B4F8P6 (Malic enzyme), Zea mays

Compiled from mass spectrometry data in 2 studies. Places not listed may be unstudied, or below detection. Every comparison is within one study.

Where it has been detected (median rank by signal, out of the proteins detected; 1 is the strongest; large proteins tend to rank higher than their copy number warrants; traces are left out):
• leaf [rank 230 of 1400 (2 studies, 20 to 430)]

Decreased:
• leaves of popcorn maize seedlings of the osmotic-tolerant inbred line 1824-2 | PEG osmotic stress vs control in tolerant line | 48x (n=3)
• leaves of popcorn maize seedlings of the osmotic-sensitive inbred line 1877-3 | PEG osmotic stress vs control in sensitive line | 69x (n=3)